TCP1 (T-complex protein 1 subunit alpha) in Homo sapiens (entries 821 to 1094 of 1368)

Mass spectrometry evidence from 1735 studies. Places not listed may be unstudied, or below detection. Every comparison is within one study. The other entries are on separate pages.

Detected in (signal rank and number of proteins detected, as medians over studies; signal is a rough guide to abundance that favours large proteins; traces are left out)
  blood neutrophils	rank 590 of 3500 (10 studies, middle half 430 to 760)
  olfactory mucosa	rank 580 of 3300 (1 study)
  kidney organoids	rank 630 of 3800 (2 studies, 620 to 630)
  small intestine epithelium	rank 300 of 890 (1 study)
  tumor interstitial fluid	rank 480 of 2200 (1 study)
  alveoli	rank 380 of 1400 (1 study)
  peripheral nerve	rank 220 of 450 (1 study)
  colon submucosa/wall	rank 560 of 3000 (1 study)
  leukocytes	rank 300 of 880 (1 study)
  hepatocytes	rank 610 of 3500 (7 studies, 280 to 730)
  intervertebral disc (Homo sapiens with Mycobacterium tuberculosis)	rank 380 of 1400 (1 study)
  intermediate monocytes	rank 670 of 4100 (1 study)
  prefrontal cortex	rank 420 of 1600 (3 studies, 300 to 430)
  trigeminal ganglion	rank 500 of 2300 (1 study)
  terminal ileum	rank 410 of 1500 (1 study)
  uterine fluid	rank 530 of 2400 (1 study)
  mature scar	rank 400 of 1400 (1 study)
  intracellular in epithelial cells (Pseudomonas aeruginosa with Homo sapiens)	rank 700 of 4200 (1 study)
  epithelial cells	rank 580 of 2900 (1 study)
  arterial media	rank 280 of 670 (1 study)
  cultured adipocytes	rank 840 of 6000 (1 study)
  stem cell-derived islets	rank 750 of 4700 (1 study)
  kidney	rank 610 of 3100 (8 studies, middle half 370 to 790)
  lymph node perfusate	rank 420 of 1500 (1 study)
  K029A cells	rank 890 of 6600 (1 study)
  chorionic villi	rank 430 of 1500 (1 study)
  neutrophils	rank 600 of 2900 (5 studies, 460 to 630)
  dermis	rank 530 of 2300 (3 studies, 290 to 560)
  medulla oblongata	rank 600 of 2900 (1 study)
  mitral valve	rank 620 of 3000 (1 study)
  carotid atherosclerotic plaque	rank 630 of 3000 (2 studies, 440 to 810)
  oral squamous cell carcinoma	rank 770 of 4600 (1 study)
  pheochromocytoma cells	rank 700 of 3600 (1 study)
  subcutaneous adipose tissue	rank 650 of 3100 (4 studies, 380 to 680)
  WM989-A6-G3 cells	rank 200 of 280 (1 study)
  lung alveoli	rank 490 of 1700 (1 study)
  tonsil	rank 710 of 3600 (2 studies, 520 to 910)
  prostate tumor orthograft (Homo sapiens with Mus musculus)	rank 650 of 3000 (1 study)
  pancreatic stroma	rank 540 of 2000 (1 study)
  sural nerve	rank 370 of 920 (1 study)
  aortic valve	rank 760 of 3800 (1 study)
  heart left ventricle	rank 680 of 3100 (5 studies, 560 to 1100)
  PEO1 cells	rank 980 of 6300 (1 study)
  endometrium	rank 780 of 4000 (1 study)
  seminal plasma	rank 350 of 780 (1 study)
  melanoma tumor	rank 650 of 2700 (1 study)
  hepatic progenitor cells	rank 730 of 3400 (1 study)
  hepatocyte spheroids	rank 710 of 3200 (3 studies, 400 to 1000)
  stratum corneum	rank 750 of 3500 (1 study)
  infected red blood cells (Plasmodium falciparum with Homo sapiens)	rank 550 of 1900 (1 study)
  gastric tumor stroma	rank 500 of 1500 (1 study)
  brain parenchyma	rank 310 of 570 (1 study)
  sputum	rank 570 of 1800 (3 studies, 290 to 1000)
  neural retina	rank 380 of 810 (1 study)
  3D intestinal model	rank 440 of 1100 (1 study)
  cartilage	rank 340 of 620 (1 study)
  hepatocyte-like cells	rank 780 of 3300 (1 study)
  brain capillary	rank 270 of 390 (1 study)
  heart	rank 720 of 2800 (5 studies, 330 to 1200)
  skeletal muscle	rank 640 of 2100 (16 studies, middle half 450 to 760)
  bile	rank 630 of 2000 (2 studies, 440 to 810)
  spleen	rank 810 of 3200 (1 study)
  amnion	rank 650 of 2100 (1 study)
  tear fluid and conjunctival cells	rank 470 of 1100 (1 study)
  3D intestinal model (Homo sapiens with Entamoeba histolytica)	rank 500 of 1200 (1 study)
  breast milk	rank 310 of 460 (1 study)
  cerebral arteries	rank 300 of 430 (1 study)
  lymph node	rank 660 of 2000 (1 study)
  myocardium	rank 780 of 2800 (1 study)
  mural thrombus	rank 620 of 1700 (1 study)
  left ventricle myocardium	rank 780 of 2700 (2 studies, 700 to 850)
  gingival epithelial cells	rank 510 of 1100 (1 study)
  surgical drain fluid	rank 630 of 1700 (1 study)
  mammary gland	rank 470 of 950 (1 study)
  anus	rank 780 of 2600 (1 study)
  ovary	rank 920 of 3600 (2 studies, 690 to 1200)
  follicular fluid	rank 480 of 980 (1 study)
  infrarenal aorta	rank 750 of 2300 (1 study)
  occipital artery	rank 1000 of 4200 (1 study)
  skeletal muscle fibers	rank 780 of 2300 (6 studies, 610 to 1400)
  interventricular septum	rank 1200 of 5400 (1 study)
  semen	rank 580 of 1300 (2 studies, 470 to 690)
  right atrial appendage	rank 1000 of 3900 (1 study)
  uterosacral ligament	rank 490 of 870 (1 study)
  temporal artery	rank 1100 of 4200 (1 study)
  drain fluid	rank 660 of 1500 (1 study)
  thyroid	rank 760 of 1900 (3 studies, 620 to 860)
  placenta	rank 690 of 1600 (3 studies, 260 to 1200)
  seminal vesicle	rank 740 of 1800 (1 study)
  dental pulp	rank 530 of 870 (1 study)
  muscle-tendon tissue	rank 990 of 3000 (1 study)
  intestine	rank 900 of 2400 (2 studies, 520 to 1300)
  femoral artery	rank 1100 of 3600 (1 study)
  soleus muscle	rank 1300 of 4700 (2 studies, 680 to 1900)
  right ventricle myocardium	rank 1000 of 2600 (1 study)
  bronchoalveolar lavage fluid	rank 900 of 2000 (3 studies, 660 to 910)
  urine	rank 940 of 2100 (2 studies, 600 to 1300)
  nasal secretions	rank 780 of 1400 (1 study)
  type 2 skeletal muscle fibers	rank 910 of 1900 (1 study)
  duodenum	rank 810 of 1500 (1 study)
  appendix	rank 970 of 2000 (1 study)
  ileal surface epithelium	rank 700 of 1100 (1 study)
  saliva	rank 780 of 1200 (1 study)
  carotid artery	rank 1100 of 2200 (1 study)
  mammary xenograft tumor (Homo sapiens with Mus musculus)	rank 2100 of 8100 (1 study)
  type 1 skeletal muscle fibers	rank 1000 of 1900 (1 study)
  outer annulus fibrosus	rank 1000 of 1500 (1 study)

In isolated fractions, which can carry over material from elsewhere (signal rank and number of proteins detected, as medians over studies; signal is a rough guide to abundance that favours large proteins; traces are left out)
  MT-2 cells, culture medium (Homo sapiens with human T-lymphotropic virus 1)	rank 22 of 830 (1 study)
  IMR-90 cells, soluble fraction	rank 73 of 7100 (1 study)
  K562 cells, NP-40-soluble fraction	rank 64 of 5400 (1 study)
  LoVo cells, extracellular vesicles	rank 39 of 2000 (1 study)
  HEK293F cells, cytoplasm	rank 71 of 5700 (1 study)
  Jurkat cells, extracellular vesicles	rank 54 of 3100 (2 studies, 48 to 61)
  MIHA cells, extracellular vesicles	rank 42 of 1800 (1 study)
  HEK293 cells, soluble fraction	rank 67 of 4300 (1 study)
  C-33 A cells, cytoplasm	rank 51 of 2300 (1 study)
  HEK293 cells, cytosol	rank 52 of 2200 (2 studies, 30 to 74)
  iPSC-derived motor neurons, synaptosomes	rank 65 of 3300 (1 study)
  HT-1197 cells, amyloid fraction	rank 44 of 1500 (1 study)
  HCT116 cells, cytoplasm	rank 66 of 3000 (2 studies, 64 to 67)
  Expi293F cells, extracellular vesicles	rank 65 of 2900 (1 study)
  MHCC97L cells, extracellular vesicles	rank 51 of 1500 (1 study)
  K562 cells, extracellular vesicles	rank 58 of 1700 (2 studies, 39 to 76)
  Huh7 cells, cytoplasm	rank 110 of 5700 (1 study)
  HEK293F cells, cytosol	rank 76 of 2900 (1 study)
  U937 cells, culture medium	rank 72 of 2100 (1 study)
  HEK293T cells, gel filtration complex fractions	rank 64 of 1500 (1 study)
  HEK293T cells, microsomes	rank 130 of 6400 (1 study)
  angular gyrus, Sarkosyl-soluble fraction	rank 110 of 4000 (1 study)
  HEK293T cells, FUS droplets	rank 83 of 2400 (1 study)
  iPSC-derived cortical neurons, insoluble fraction	rank 97 of 3200 (1 study)
  MHCCLM3 cells, extracellular vesicles	rank 67 of 1500 (1 study)
  OE21 cells, culture medium	rank 61 of 1200 (1 study)
  primary NK cells, extracellular vesicles	rank 73 of 1700 (1 study)
  SK-OV-3 cells, extracellular vesicles	rank 60 of 1200 (1 study)
  HCT116 cells, extracellular vesicles	rank 77 of 1800 (1 study)
  brain microvascular endothelial cells, extracellular vesicles (Homo sapiens with Escherichia coli)	rank 63 of 1200 (1 study)
  pancreatic cancer cell lines, nucleus	rank 98 of 2800 (1 study)
  IMR-90 cells, insoluble fraction	rank 160 of 7300 (1 study)
  naive pluripotent stem cells, chromatin	rank 150 of 5600 (1 study)
  HIPEC cells, extracellular vesicles (Homo sapiens with Human betaherpesvirus 5)	rank 94 of 2300 (1 study)
  fibroblasts, organelles	rank 160 of 6700 (1 study)
  KE-37 cells, centrosomes	rank 110 of 3000 (1 study)
  fibroblasts, organelles (Homo sapiens with Murine respirovirus)	rank 170 of 6700 (1 study)
  pancreatic cancer cell lines, cell surface	rank 120 of 3600 (1 study)
  SUIT-2 cells, culture medium	rank 90 of 1900 (1 study)
  BxPC-3 cells, extracellular vesicles	rank 130 of 3600 (2 studies, 76 to 180)
  MEG-01 cells, secretome	rank 100 of 2300 (1 study)
  HEK293T cells, culture medium	rank 87 of 1600 (1 study)
  MOLM-14 cells, extracellular vesicles	rank 120 of 2800 (1 study)
  fibroblasts, cytosol	rank 170 of 6100 (1 study)
  T128 cells, cell surface	rank 120 of 2800 (1 study)
  angular gyrus, sarkosyl-insoluble fraction	rank 200 of 7500 (1 study)
  HUVEC, culture medium	rank 130 of 3100 (1 study)
  engineered vascular tissue, ECM-enriched extract (guanidine)	rank 210 of 7800 (1 study)
  fibroblasts, cytosol (Homo sapiens with Murine respirovirus)	rank 180 of 5900 (1 study)
  lung cancer cell lines, culture medium	rank 150 of 4100 (1 study)
  MDA-MB-231 cells, culture medium	rank 130 of 2800 (2 studies, 85 to 170)
  red blood cells, membranes	rank 79 of 1100 (1 study)
  colorectal cancer cell lines, culture medium	rank 150 of 4100 (1 study)
  MDA-MB-231 cells, nucleus	rank 160 of 4600 (1 study)
  SiHa cells, cytoplasm	rank 110 of 2200 (1 study)
  ARH-77 cells, cell surface	rank 120 of 2500 (1 study)
  HCT116 cells, membranes	rank 140 of 3100 (2 studies, 100 to 170)
  PLB-985 cells, extracellular vesicles (Homo sapiens with Aspergillus fumigatus)	rank 96 of 1500 (1 study)
  MDA-MB-231 cells, extracellular vesicles	rank 110 of 1800 (6 studies, 80 to 470)
  U2OS cells, mitochondria-enriched membranes	rank 160 of 3900 (1 study)
  HT-29 cells, extracellular vesicles	rank 120 of 2300 (1 study)
  BLaER1 cells, chromatin	rank 170 of 4800 (1 study)
  HCT116 cells, culture medium	rank 130 of 2400 (2 studies, 89 to 160)
  PLB-985 cells, extracellular vesicles	rank 100 of 1500 (1 study)
  LAPC-4 cells, extracellular vesicles	rank 200 of 5600 (1 study)
  DiFi cells, extracellular nanoparticles	rank 95 of 1300 (1 study)
  pancreatic cancer cell lines, culture medium	rank 140 of 2900 (2 studies)
  kidney organoids, cellular fraction	rank 170 of 4100 (1 study)
  fetal cortex cerebroids, soluble ECM fraction	rank 140 of 2800 (1 study)
  virions (Human betaherpesvirus 5 with Homo sapiens)	rank 130 of 2300 (2 studies, 88 to 170)
  Ewing sarcoma xenograft tumors, plasma membrane (Homo sapiens with Mus musculus)	rank 120 of 1800 (1 study)
  H522 cells, culture medium	rank 98 of 1300 (1 study)
  brain microvascular endothelial cells, culture medium	rank 110 of 1700 (1 study)
  fetal cortex cerebroids, cellular CHAPS-soluble fraction	rank 140 of 2700 (1 study)
  H1703 cells, culture medium	rank 92 of 1100 (1 study)
  AMO-1 cells, cell surface	rank 140 of 2600 (3 studies, 110 to 380)
  retina, extracellular vesicles	rank 100 of 1300 (1 study)
  NGP cells, plasma membrane	rank 210 of 5500 (1 study)
  COLO 205 cells, extracellular vesicles	rank 130 of 2100 (1 study)
  cerebral cortex, microvessels	rank 220 of 6100 (1 study)
  HIPEC cells, extracellular vesicles	rank 140 of 2200 (1 study)
  BxPC-3 cells, extracellular vesicles (Homo sapiens with Rattus norvegicus)	rank 90 of 960 (1 study)
  HCT116 cells, nucleus	rank 170 of 3500 (3 studies, 110 to 560)
  EBV B lymphoblastoid cells, cell surface	rank 150 of 2700 (1 study)
  JEG-3 cells, extracellular vesicles (Homo sapiens with Zika virus)	rank 120 of 1600 (1 study)
  MIA PaCa-2 cells, membranes	rank 140 of 2300 (1 study)
  LoVo cells, culture medium	rank 140 of 2100 (1 study)
  RS4;11 cells, cell surface	rank 160 of 2600 (1 study)
  16HBE14o- cells, extracellular vesicles	rank 88 of 830 (1 study)
  RT4 cells, amyloid fraction	rank 110 of 1300 (1 study)
  CD4+ T cells, extracellular vesicles	rank 98 of 1000 (1 study)
  PANC-1 cells, extracellular vesicles	rank 160 of 2500 (1 study)
  L363 cells, cell surface	rank 180 of 3000 (1 study)
  K562 cells, lysosomal insoluble fraction	rank 190 of 3600 (1 study)
  fetal cortex cerebroids, insoluble extracellular matrix fraction	rank 170 of 2500 (1 study)
  cancer-associated fibroblasts, culture medium	rank 220 of 4100 (1 study)
  MIA PaCa-2 cells, culture medium	rank 180 of 2600 (2 studies, 170 to 180)
  C91/PL cells, virions (Homo sapiens with Human T-lymphotropic virus 1)	rank 160 of 2100 (1 study)
  fibroblasts, mitochondria	rank 170 of 2300 (1 study)
  LNCaP cells, extracellular vesicles	rank 220 of 3800 (1 study)
  MDA-MB-231 cells, membranes	rank 230 of 4300 (1 study)
  PC-3 cells, extracellular vesicles	rank 210 of 3600 (1 study)
  pancreatic stellate cells, culture medium	rank 160 of 2100 (1 study)
  prostate cancer cells, culture medium	rank 220 of 3600 (2 studies, 170 to 260)
  1411H cells, culture medium	rank 110 of 990 (1 study)
  BEAS-2B cells, cytoplasm	rank 220 of 3800 (1 study)
  breast fibroblasts, extracellular vesicles	rank 120 of 1100 (1 study)
  iPSC-derived cardiac fibroblast matrix, decellularized extracellular matrix	rank 280 of 5700 (1 study)
  RKO cells, culture medium	rank 180 of 2200 (1 study)
  PC-3 cells, membranes	rank 260 of 4600 (1 study)
  tumoroids, culture medium	rank 110 of 760 (1 study)
  HEK293T cells, extracellular vesicles	rank 190 of 2300 (4 studies, 170 to 210)
  LN-308 cells, culture medium	rank 130 of 1100 (1 study)
  IMR-90 cells, lysosomes	rank 140 of 1300 (1 study)
  HPDE cells, culture medium	rank 170 of 2000 (1 study)
  SW1573 cells, culture medium	rank 120 of 970 (1 study)
  foreskin fibroblasts, cytoplasm	rank 300 of 5900 (1 study)
  AGS cells, extracellular vesicles	rank 150 of 1400 (1 study)
  HEK293 cells, extracellular vesicles	rank 110 of 770 (1 study)
  JEG-3 cells, extracellular vesicles	rank 160 of 1600 (1 study)
  Caco-2 cells, extracellular vesicles	rank 160 of 1700 (1 study)
  MDA-MB-231 cells, cytosol	rank 260 of 4200 (1 study)
  engineered vascular tissue, soluble extract	rank 370 of 8100 (1 study)
  iPSC-derived astrocytes, culture medium	rank 230 of 3100 (1 study)
  virions (Zaire ebolavirus with Homo sapiens)	rank 240 of 3300 (1 study)
  iPSC-derived astrocytes, extracellular vesicles	rank 250 of 3600 (1 study)
  rhabdomyosarcoma cells, membranes	rank 280 of 4500 (1 study)
  KOPN-8 cells, cell surface	rank 190 of 2100 (1 study)
  SW480 cells, extracellular vesicles	rank 170 of 1600 (2 studies, 77 to 260)
  MOLM-13 cells, mitochondria	rank 190 of 2100 (1 study)
  HUVEC, extracellular matrix deposit	rank 180 of 1700 (1 study)
  AGS cells, extracellular vesicles (Homo sapiens with Helicobacter pylori)	rank 170 of 1600 (1 study)
  vascular smooth muscle cells, extracellular vesicles	rank 210 of 2300 (2 studies, 90 to 320)
  endothelial cells, extracellular vesicles	rank 140 of 1100 (1 study)
  HT-29 cells, culture medium	rank 200 of 2200 (1 study)
  glioblastoma cells, culture medium	rank 210 of 2300 (2 studies, 180 to 240)
  MCF-7 cells, extracellular vesicles	rank 200 of 2000 (4 studies, 64 to 280)
  apoptotic bodies, extracellular vesicles	rank 210 of 2200 (1 study)
  SK-BR-3 cells, membranes	rank 220 of 2500 (1 study)
  SH-SY5Y cells, extracellular neuromelanin-like granules	rank 190 of 1900 (1 study)
  U2OS cells, mitochondrial membranes	rank 270 of 3600 (1 study)
  trophectoderm stem cells, cell surface	rank 140 of 1000 (1 study)
  iPSC-derived astrocytes, extracellular vesicles (Homo sapiens with JC polyomavirus)	rank 280 of 3600 (1 study)
  cancer-associated myofibroblasts, culture medium	rank 150 of 1000 (1 study)
  COLO 205 cells, culture medium	rank 220 of 2200 (1 study)
  H2228 cells, culture medium	rank 170 of 1300 (1 study)
  MDA-MB-468 cells, culture medium	rank 230 of 2400 (1 study)
  PANC-1 cells, culture medium	rank 220 of 2200 (2 studies, 120 to 320)
  brain microvascular endothelial cells, extracellular vesicles	rank 190 of 1500 (3 studies, 110 to 200)
  KM12L4a cells, culture medium	rank 250 of 2700 (1 study)
  pancreatic ductal adenocarcinoma cells, secretome	rank 270 of 3100 (1 study)
  N/TERT keratinocytes, cell surface	rank 260 of 2800 (1 study)
  H1650 cells, culture medium	rank 130 of 730 (1 study)
  BEL-1 cells, cell surface	rank 240 of 2300 (1 study)
  PNT2 cells, membranes	rank 270 of 3000 (1 study)
  RPMI 8226 cells, cell surface	rank 270 of 2900 (2 studies, 240 to 300)
  RL95-2 cells, extracellular vesicles	rank 190 of 1400 (1 study)
  BxPC-3 cells, culture medium	rank 260 of 2600 (1 study)
  cerebral cortex, synaptoneurosomes	rank 380 of 5400 (1 study)
  IMR-5 cells, plasma membrane	rank 350 of 4500 (1 study)
  Huh7 cells, culture medium	rank 200 of 1400 (1 study)
  H1299 cells, nuclear inclusions	rank 310 of 3300 (1 study)
  pancreatic cancer cells, culture medium	rank 190 of 1300 (1 study)
  HS-5 cells, culture medium	rank 230 of 1900 (1 study)
  substantia nigra pars compacta, neuromelanin granules	rank 180 of 1200 (1 study)
  HepG2 cells, mitochondria	rank 220 of 1700 (1 study)
  kidney organoids, extracellular matrix	rank 320 of 3500 (1 study)